== Kelch domain-containing protein 8B (KLHDC8B) in Homo sapiens ==

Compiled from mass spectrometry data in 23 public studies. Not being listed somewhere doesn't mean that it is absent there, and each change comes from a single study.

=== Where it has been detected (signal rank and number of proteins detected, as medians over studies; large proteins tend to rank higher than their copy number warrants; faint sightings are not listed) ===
  skull bone marrow  rank 54 of 4300 (1 study)
  vertebra bone marrow  rank 110 of 5400 (1 study)
  pelvis bone marrow  rank 110 of 5500 (1 study)
  pelvis  rank 220 of 5400 (1 study)
  skull  rank 340 of 5100 (1 study)
  vertebra  rank 370 of 5700 (1 study)
  cerebral organoids  rank 2900 of 6500 (2 studies, 2600 to 3200)
  iPSC-derived dopaminergic neurons  rank 3400 of 8800 (1 study)
  D283 Med cells  rank 4000 of 9600 (1 study)
  iPSC-derived cortical neurons  rank 2900 of 4600 (1 study)
  liver endothelial cells  rank 4100 of 8400 (1 study)
  endothelial colony forming cells  rank 4200 of 8300 (1 study)
  skin organoid epidermis  rank 3900 of 7100 (1 study)
  interventricular septum  rank 3400 of 5400 (1 study)
  lung endothelial cells  rank 4700 of 8500 (1 study)
  organotypic epidermis  rank 4300 of 6700 (1 study)
  cardiac endothelial cells  rank 5000 of 8400 (1 study)
  kidney endothelial cells  rank 5100 of 8500 (1 study)
  blood outgrowth endothelial cells  rank 5100 of 8300 (1 study)

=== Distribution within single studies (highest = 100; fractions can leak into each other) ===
  white adipose tissue 100, adipocytes 27, stromal vascular fraction 11

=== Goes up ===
  orthochromatic stage vs polychromatophilic stage [FACS-sorted erythroid cells from in vitro differentiation of human CD34+ hematopoietic stem and progenitor cells]: 1.8x (n=4)
  day 4 vs day 0 of neuronal differentiation [H9 human embryonic stem cells differentiating into induced neurons by NGN2 induction]: 1.6x (n=2)
  day 6 vs day 0 of neuronal differentiation [H9 human embryonic stem cells differentiating into induced neurons by NGN2 induction]: 1.6x (n=2)
  day 10 vs day 0 of neuronal differentiation [H9 human embryonic stem cells differentiating into induced neurons by NGN2 induction]: 1.4x (n=2)
  day 12 vs day 0 of neuronal differentiation [H9 human embryonic stem cells differentiating into induced neurons by NGN2 induction]: 1.3x (n=2)
  day 7 of neuronal induction vs undifferentiated iPSCs [human iPSC-derived cells carrying doxycycline-inducible NGN2, cultured feeder-free]: quantified only in Day 7 neurons (n=3)
  day 14 of neuronal induction vs undifferentiated iPSCs [human iPSC-derived cells carrying doxycycline-inducible NGN2, cultured feeder-free]: quantified only in Day 14 neurons (n=3)
  day 17 of differentiation vs day 0 [human induced pluripotent stem cells differentiated into keratinocytes in culture]: 1.8x (n=5)
  day 3 of neuronal differentiation vs undifferentiated iPSCs [human KOLF2.1J iPSCs differentiated into neurons in culture]: 6.1x (n=5)
  day 7 of neuronal differentiation vs undifferentiated iPSCs [human KOLF2.1J iPSCs differentiated into neurons in culture]: 7.3x (n=5)
  day 10 of neuronal differentiation vs undifferentiated iPSCs [human KOLF2.1J iPSCs differentiated into neurons in culture]: 4x (n=5)
  day 14 of neuronal differentiation vs undifferentiated iPSCs [human KOLF2.1J iPSCs differentiated into neurons in culture]: 9.2x (n=5); this study has 2 more such comparisons
  day 4 of differentiation vs day 0 iPSCs [human Ff-I01 iPSCs differentiated into hepatocyte-like cells in 2D culture]: 2.4x (n=2)
  day 7 of differentiation vs day 0 iPSCs [human Ff-I01 iPSCs differentiated into hepatocyte-like cells in 2D culture]: 3x (n=3)
  day 9 of differentiation vs day 0 iPSCs [human Ff-I01 iPSCs differentiated into hepatocyte-like cells in 2D culture]: 2.9x (n=3)
  day 11 of differentiation vs day 0 iPSCs [human Ff-I01 iPSCs differentiated into hepatocyte-like cells in 2D culture]: 3.3x (n=3); this study has 3 more such comparisons
  miR-143 mimic vs scrambled control miRNA [primary human retinal endothelial cells]: 4.2x (n=4)
  rosiglitazone vs DMSO (8 days) [in vitro differentiated human SGBS adipocytes]: 1.7x (n=3)
  10 µM TBBPS vs DMSO (8 days) [in vitro differentiated human SGBS adipocytes]: 1.6x (n=4)
  10 µM TCBPS vs DMSO (8 days) [in vitro differentiated human SGBS adipocytes]: 1.6x (n=4)

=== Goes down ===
  prototypic OROV BeAn infection vs mock [brain organoids derived from human induced pluripotent stem cells]: 2.8x (n=3)
  miR-34a vs negative control siRNA [human HEK293T cells]: 1.3x (n=5)
  Inflachromene (5 days) vs untreated [proliferative early-passage human IMR90 lung fibroblasts]: 2.2x (n=3)
  replicative senescence vs proliferative cells [human IMR90 lung fibroblasts]: 1.6x (n=4)
  10 µM TBBPA vs DMSO (8 days) [in vitro differentiated human SGBS adipocytes]: 2.7x (n=4)

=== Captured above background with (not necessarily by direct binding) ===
  GFP-UVSSA pull-down vs blocked beads, after UV [GFP-UVSSA pull-downs from chromatin-enriched fractions of human U2OS UVSSA-knockout cells expressing GFP-UVSSA vs GFP-Trap pull-downs from chromatin-enriched fractions of human U2OS cells with blocked beads]: 2.1x (n=4)

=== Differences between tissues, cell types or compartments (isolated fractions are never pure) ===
  primary adipocytes vs stromal vascular fraction [Homo sapiens]: 1.9x higher (n=7)
  whole adipose tissue vs stromal vascular fraction [Homo sapiens]: 7.7x higher (n=7)